**RALB, small monomeric GTPase in Macaca mulatta**

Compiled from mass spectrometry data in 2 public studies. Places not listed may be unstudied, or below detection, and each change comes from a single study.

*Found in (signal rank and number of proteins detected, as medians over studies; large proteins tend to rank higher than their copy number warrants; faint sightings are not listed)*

- lung [rank 670 of 6200 (1 study)]
- hypothalamus [rank 840 of 6100 (1 study)]
- supramarginal gyrus [rank 880 of 6200 (1 study)]
- hippocampus [rank 880 of 5800 (1 study)]
- frontal pole [rank 1200 of 6000 (1 study)]
- thyroid gland [rank 1100 of 5000 (1 study)]
- thymus [rank 1700 of 6800 (1 study)]
- kidney [rank 1600 of 5900 (1 study)]
- stomach [rank 1800 of 6600 (1 study)]
- seminal plasma [rank 950 of 1600 (1 study)]
- femoral vein [rank 1300 of 3300 (1 study)]
- fallopian tube [rank 1900 of 6400 (1 study)]
- pancreas [rank 1800 of 5300 (1 study)]
- heart [rank 1500 of 3300 (1 study)]
- ileocecum [rank 1900 of 5300 (1 study)]
- duodenum [rank 2000 of 5900 (1 study)]
- carotid artery [rank 1800 of 4500 (1 study)]
- cecum [rank 2300 of 6500 (1 study)]
- spleen [rank 2300 of 6400 (1 study)]
- femoral artery [rank 1700 of 3500 (1 study)]
- uterus [rank 2200 of 4800 (1 study)]
- adrenal gland [rank 3300 of 7100 (1 study)]
- facial skin [rank 2300 of 3400 (1 study)]
- ovary [rank 2600 of 4400 (1 study)]
- superior temporal gyrus [rank 3200 of 6000 (1 study)]
- aortic arch [rank 3000 of 4800 (1 study)]
- skin of back [rank 3300 of 5300 (1 study)]
- pituitary gland [rank 5000 of 7200 (1 study)]